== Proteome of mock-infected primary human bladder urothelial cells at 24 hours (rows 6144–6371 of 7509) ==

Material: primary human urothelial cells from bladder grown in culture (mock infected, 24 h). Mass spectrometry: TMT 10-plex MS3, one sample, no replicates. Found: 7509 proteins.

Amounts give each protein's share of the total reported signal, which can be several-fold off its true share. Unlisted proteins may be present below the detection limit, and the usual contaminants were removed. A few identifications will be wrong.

symbol,accession,protein name,amount (ppm)
MGAT5,Q09328,"Alpha-1,6-mannosylglycoprotein 6-beta-N-acetylglucosaminyltransferase A",22
BTRC,Q9Y297,F-box/WD repeat-containing protein 1A,22
SMPD2,O60906,Sphingomyelin phosphodiesterase 2,22
KLHL12,Q53G59,Kelch-like protein 12,22
COPZ2,Q9P299,Coatomer subunit zeta-2,22
SHROOM3,Q8TF72,Protein Shroom3,22
SLC35F6,Q8N357,Solute carrier family 35 member F6,22
AFF4,Q9UHB7,AF4/FMR2 family member 4,22
GFOD2,Q3B7J2,Glucose-fructose oxidoreductase domain-containing protein 2,22
MAD2L1,Q13257,Mitotic spindle assembly checkpoint protein MAD2A,22
TREX1,Q9NSU2,Three-prime repair exonuclease 1,22
NSL1,Q96IY1,Kinetochore-associated protein NSL1 homolog,22
ZBTB4,Q9P1Z0,Zinc finger and BTB domain-containing protein 4,22
MRS2,Q9HD23,"Magnesium transporter MRS2 homolog, mitochondrial",22
MT1E,P04732,Metallothionein-1E,22
NUDT19,A8MXV4,Acyl-coenzyme A diphosphatase NUDT19,22
MED4,Q9NPJ6,Mediator of RNA polymerase II transcription subunit 4,22
PKN1,Q16512,Serine/threonine-protein kinase N1,22
HINT3,Q9NQE9,Adenosine 5'-monophosphoramidase HINT3,22
C2CD2L,O14523,Phospholipid transfer protein C2CD2L,22
ZNF346,Q9UL40,Zinc finger protein 346,22
ACP2,P11117,Lysosomal acid phosphatase,22
DCUN1D3,Q8IWE4,DCN1-like protein 3,22
DCBLD1,Q8N8Z6,"Discoidin, CUB and LCCL domain-containing protein 1",22
DSTYK,Q6XUX3,Dual serine/threonine and tyrosine protein kinase,22
B9D1,Q9UPM9,B9 domain-containing protein 1,22
CLUAP1,J3KNW5,Clusterin-associated protein 1,22
ARHGAP6,O43182,Rho GTPase-activating protein 6,22
RAD1,O60671,Cell cycle checkpoint protein RAD1,22
CYTH2,Q99418,Cytohesin-2,21
UCK1,Q9HA47,Uridine-cytidine kinase 1,21
PHF12,Q96QT6,PHD finger protein 12,21
CORO2B,Q9UQ03,Coronin-2B,21
MCC,P23508,Colorectal mutant cancer protein,21
CENPT,Q96BT3,Centromere protein T,21
SP140,Q13342,Nuclear body protein SP140,21
DDIT4,Q9NX09,DNA damage-inducible transcript 4 protein,21
IFIT2,P09913,Interferon-induced protein with tetratricopeptide repeats 2,21
SANBR,Q6NSI8,SANT and BTB domain regulator of class switch recombination,21
CCDC120,Q96HB5,Coiled-coil domain-containing protein 120,21
TARBP1,Q13395,tRNA (guanosine(18)-2'-O)-methyltransferase TARBP1,21
PRKX,P51817,cAMP-dependent protein kinase catalytic subunit PRKX,21
MAPKBP1,O60336,Mitogen-activated protein kinase-binding protein 1,21
USP11,P51784,Ubiquitin carboxyl-terminal hydrolase 11,21
RPTN,Q6XPR3,Repetin,21
KIAA0753,Q2KHM9,Protein moonraker,21
SLC2A9,Q9NRM0,"Solute carrier family 2, facilitated glucose transporter member 9",21
TOR3A,Q9H497,Torsin-3A,21
CLN8,Q9UBY8,Protein CLN8,21
PDCD2L,Q9BRP1,Programmed cell death protein 2-like,21
SUPT7L,O94864,STAGA complex 65 subunit gamma,21
AGPAT1,Q99943,1-acyl-sn-glycerol-3-phosphate acyltransferase alpha,21
SFXN5,Q8TD22,Sideroflexin-5,21
TIMMDC1,Q9NPL8,"Complex I assembly factor TIMMDC1, mitochondrial",21
LTBP3,Q9NS15,Latent-transforming growth factor beta-binding protein 3,21
MOB2,Q70IA6,MOB kinase activator 2,21
TOMM5,F8W8Z9,Mitochondrial import receptor subunit TOM5 homolog,21
ASF1A,Q9Y294,Histone chaperone ASF1A,21
KLF3,P57682,Krueppel-like factor 3,21
MCRIP2,Q9BUT9,MAPK regulated corepressor interacting protein 2,21
GFER,P55789,FAD-linked sulfhydryl oxidase ALR,21
ADGRG1,Q9Y653,Adhesion G-protein coupled receptor G1,21
MED9,Q9NWA0,Mediator of RNA polymerase II transcription subunit 9,21
TMC6,Q7Z403,Transmembrane channel-like protein 6,21
RCAN1,P53805,Calcipressin-1,21
DOCK8,Q8NF50,Dedicator of cytokinesis protein 8,21
CD47,Q08722,Leukocyte surface antigen CD47,21
GAB1,Q13480,GRB2-associated-binding protein 1,21
FAM135A,Q9P2D6,Protein FAM135A,21
MTF1,Q14872,Metal regulatory transcription factor 1,21
UNC5B,Q8IZJ1,Netrin receptor UNC5B,21
TAB3,Q8N5C8,TGF-beta-activated kinase 1 and MAP3K7-binding protein 3,21
BLZF1,Q9H2G9,Golgin-45,21
SCAMP3,O14828,Secretory carrier-associated membrane protein 3,21
CDC7,O00311,Cell division cycle 7-related protein kinase,21
MIGA1,Q8NAN2,Mitoguardin 1,21
AGFG2,O95081,Arf-GAP domain and FG repeat-containing protein 2,21
RPL39,P62891,Large ribosomal subunit protein eL39,21
RRAGD,Q9NQL2,Ras-related GTP-binding protein D,21
PTDSS2,Q9BVG9,Phosphatidylserine synthase 2,21
PTBP2,Q9UKA9,Polypyrimidine tract-binding protein 2,21
GNB5,O14775,Guanine nucleotide-binding protein subunit beta-5,21
BRD9,Q9H8M2,Bromodomain-containing protein 9,21
THSD1,Q9NS62,Thrombospondin type-1 domain-containing protein 1,21
WDR54,Q9H977,WD repeat-containing protein 54,21
STARD7,Q9NQZ5,"StAR-related lipid transfer protein 7, mitochondrial",21
TMEM106B,Q9NUM4,Transmembrane protein 106B,21
ING3,Q9NXR8,Inhibitor of growth protein 3,21
CAPN5,E7EV01,Calpain-5,21
SAP30,O75446,Histone deacetylase complex subunit SAP30,21
CENPB,P07199,Major centromere autoantigen B,21
TAPBPL,Q9BX59,Tapasin-related protein,21
AMFR,Q9UKV5,E3 ubiquitin-protein ligase AMFR,21
ESRRA,P11474,Steroid hormone receptor ERR1,21
MIEN1,Q9BRT3,Migration and invasion enhancer 1,21
PLBD1,Q6P4A8,Phospholipase B-like 1,21
TRAF3,Q13114,TNF receptor-associated factor 3,21
FN3K,Q9H479,Fructosamine-3-kinase,20
CEP89,Q96ST8,Centrosomal protein of 89 kDa,20
SCO1,O75880,"Protein SCO1 homolog, mitochondrial",20
SPRYD3,F8VWW7,SPRY domain-containing protein 3,20
NAGLU,P54802,Alpha-N-acetylglucosaminidase,20
SLC12A9,Q9BXP2,Solute carrier family 12 member 9,20
TSC22D3,Q99576,TSC22 domain family protein 3,20
SAMTOR,Q1RMZ1,S-adenosylmethionine sensor upstream of mTORC1,20
RBPMS,Q93062,RNA-binding protein with multiple splicing,20
TNFSF10,P50591,Tumor necrosis factor ligand superfamily member 10,20
PTGR3,Q8N4Q0,Prostaglandin reductase 3,20
SLC30A6,Q6NXT4,Zinc transporter 6,20
TFDP1,Q14186,Transcription factor Dp-1,20
CIB1,Q99828,Calcium and integrin-binding protein 1,20
SLC38A9,Q8NBW4,Neutral amino acid transporter 9,20
ESPL1,Q14674,Separin,20
SLC25A30,Q5SVS4,Kidney mitochondrial carrier protein 1,20
BLOC1S5,Q8TDH9,Biogenesis of lysosome-related organelles complex 1 subunit 5,20
SFXN2,Q96NB2,Sideroflexin-2,20
MGLL,Q99685,Monoglyceride lipase,20
NOL3,O60936,Nucleolar protein 3,20
CD63,P08962,CD63 antigen,20
NCOA3,Q9Y6Q9,Nuclear receptor coactivator 3,20
GLCE,O94923,D-glucuronyl C5-epimerase,20
MAX,P61244,Protein max,20
ATP7A,Q04656,Copper-transporting ATPase 1,20
CAV2,P51636,Caveolin-2,20
DUOXA1,Q1HG43,Dual oxidase maturation factor 1,20
AFF1,P51825,AF4/FMR2 family member 1,20
POMC,P01189,Pro-opiomelanocortin,20
TMEM63A,O94886,Mechanosensitive cation channel TMEM63A,20
MXRA7,Q6ZR64,Matrix-remodeling-associated protein 7,20
NFIX,Q14938,Nuclear factor 1 X-type,20
USP43,Q70EL4,Ubiquitin carboxyl-terminal hydrolase 43,20
POLR2I,P36954,DNA-directed RNA polymerase II subunit RPB9,20
TTL,Q8NG68,Tubulin--tyrosine ligase,20
B3GNT2,Q9NY97,"N-acetyllactosaminide beta-1,3-N-acetylglucosaminyltransferase 2",20
VANGL1,Q8TAA9,Vang-like protein 1,20
TADA1,Q96BN2,Transcriptional adapter 1,20
RAD54L,Q92698,DNA repair and recombination protein RAD54-like,20
MARK4,Q96L34,MAP/microtubule affinity-regulating kinase 4,20
SERPINI1,Q99574,Neuroserpin,20
UBQLN2,Q9UHD9,Ubiquilin-2,20
GABARAPL2,P60520,Gamma-aminobutyric acid receptor-associated protein-like 2,20
INPP5A,Q14642,Inositol polyphosphate-5-phosphatase A,20
ACTR5,Q9H9F9,Actin-related protein 5,20
CP,P00450,Ceruloplasmin,20
SIPA1L2,Q9P2F8,Signal-induced proliferation-associated 1-like protein 2,20
CHKB,Q9Y259,Choline/ethanolamine kinase,20
TARS3,A2RTX5,"Threonine--tRNA ligase 2, cytoplasmic",20
GATB,O75879,"Glutamyl-tRNA(Gln) amidotransferase subunit B, mitochondrial",20
TTC31,Q49AM3,Tetratricopeptide repeat protein 31,20
PIP4K2A,P48426,Phosphatidylinositol 5-phosphate 4-kinase type-2 alpha,20
TIMM17A,Q99595,Mitochondrial import inner membrane translocase subunit Tim17-A,20
GNPTG,Q9UJJ9,N-acetylglucosamine-1-phosphotransferase subunit gamma,20
LIN9,H0Y322,Protein lin-9 homolog,20
MED19,A0JLT2,Mediator of RNA polymerase II transcription subunit 19,20
GDPGP1,Q6ZNW5,GDP-D-glucose phosphorylase 1,20
STARD9,Q9P2P6,StAR-related lipid transfer protein 9,20
ETAA1,Q9NY74,Ewing's tumor-associated antigen 1,20
PPP1R35,Q8TAP8,Protein phosphatase 1 regulatory subunit 35,20
IGSF8,Q969P0,Immunoglobulin superfamily member 8,20
ACP6,Q9NPH0,Lysophosphatidic acid phosphatase type 6,20
PEG10,Q86TG7,Retrotransposon-derived protein PEG10,20
RNF41,Q9H4P4,E3 ubiquitin-protein ligase NRDP1,20
ERICH1,Q86X53,Glutamate-rich protein 1,20
GPN3,Q9UHW5,GPN-loop GTPase 3,19
TBC1D22A,Q8WUA7,TBC1 domain family member 22A,19
BRAT1,Q6PJG6,Integrator complex assembly factor BRAT1,19
SIX4,Q9UIU6,Homeobox protein SIX4,19
CDC25C,P30307,M-phase inducer phosphatase 3,19
CCP110,O43303,Centriolar coiled-coil protein of 110 kDa,19
BHMT,Q93088,Betaine--homocysteine S-methyltransferase 1,19
STYX,Q8WUJ0,Serine/threonine/tyrosine-interacting protein,19
LRRN4,Q8WUT4,Leucine-rich repeat neuronal protein 4,19
EPHA4,P54764,Ephrin type-A receptor 4,19
PSTK,H7BYY4,L-seryl-tRNA(Sec) kinase,19
PDCD2,Q16342,Programmed cell death protein 2,19
CEBPB,P17676,CCAAT/enhancer-binding protein beta,19
RPS15A,P62244,Small ribosomal subunit protein uS8,19
BAG4,O95429,BAG family molecular chaperone regulator 4,19
ENTPD3,O75355,Ectonucleoside triphosphate diphosphohydrolase 3,19
PPOX,P50336,Protoporphyrinogen oxidase,19
TMEM51,Q9NW97,Transmembrane protein 51,19
RALGPS2,Q86X27,Ras-specific guanine nucleotide-releasing factor RalGPS2,19
C5orf22,Q49AR2,UPF0489 protein C5orf22,19
NFIL3,Q16649,Nuclear factor interleukin-3-regulated protein,19
GINS2,Q9Y248,DNA replication complex GINS protein PSF2,19
TEX30,Q5JUR7,Testis-expressed protein 30,19
BLOC1S4,Q9NUP1,Biogenesis of lysosome-related organelles complex 1 subunit 4,19
PROSER1,Q86XN7,Proline and serine-rich protein 1,19
PANX1,Q96RD7,Pannexin-1,19
NSMCE2,Q96MF7,E3 SUMO-protein ligase NSE2,19
POLK,Q9UBT6,DNA polymerase kappa,19
SELENOT,P62341,Thioredoxin reductase-like selenoprotein T,19
RXRA,P19793,Retinoic acid receptor RXR-alpha,19
CDH13,P55290,Cadherin-13,19
VAMP4,O75379,Vesicle-associated membrane protein 4,19
TJP3,O95049,Tight junction protein ZO-3,19
PACS2,Q86VP3,Phosphofurin acidic cluster sorting protein 2,19
TXNL4B,Q9NX01,Thioredoxin-like protein 4B,19
ITGA5,P08648,Integrin alpha-5,19
NUDT8,Q8WV74,Mitochondrial coenzyme A diphosphatase NUDT8,19
EVI5L,Q96CN4,EVI5-like protein,19
CELSR1,Q9NYQ6,Cadherin EGF LAG seven-pass G-type receptor 1,19
MLLT11,Q13015,Protein AF1q,19
PARP10,E9PNI7,Poly [ADP-ribose] polymerase,19
CROCC2,H7BZ55,Ciliary rootlet coiled-coil protein 2,19
GFAP,P14136,Glial fibrillary acidic protein,19
MRPL23,Q16540,Large ribosomal subunit protein uL23m,19
FUOM,A2VDF0,Fucose mutarotase,19
EYA3,Q99504,Protein phosphatase EYA3,19
PAPLN,O95428,Papilin,19
SDR39U1,Q9NRG7,Epimerase family protein SDR39U1,19
CCDC28A,Q8IWP9,Coiled-coil domain-containing protein 28A,19
PRPF40B,F8VU11,Pre-mRNA-processing factor 40 homolog B,19
H2AC21,Q8IUE6,Histone H2A type 2-B,19
KLK10,O43240,Kallikrein-10,19
GRB14,Q14449,Growth factor receptor-bound protein 14,19
HMGXB3,Q12766,HMG domain-containing protein 3,19
TIMM8B,G3XAN8,Mitochondrial import inner membrane translocase subunit Tim8 B,19
AP5M1,E7EQ45,AP-5 complex subunit mu-1,19
MBOAT2,Q6ZWT7,Membrane-bound glycerophospholipid O-acyltransferase 2,19
TBPL2,Q6SJ96,TATA box-binding protein-like 2,19
STARD3NL,O95772,STARD3 N-terminal-like protein,19
HCFC2,Q9Y5Z7,Host cell factor 2,19
PLEKHA3,Q9HB20,Pleckstrin homology domain-containing family A member 3,19
HMGN2,P05204,Non-histone chromosomal protein HMG-17,19
DMAC1,Q96GE9,Distal membrane-arm assembly complex protein 1,19
TSR3,Q9UJK0,18S rRNA aminocarboxypropyltransferase,19
XYLB,O75191,Xylulose kinase,19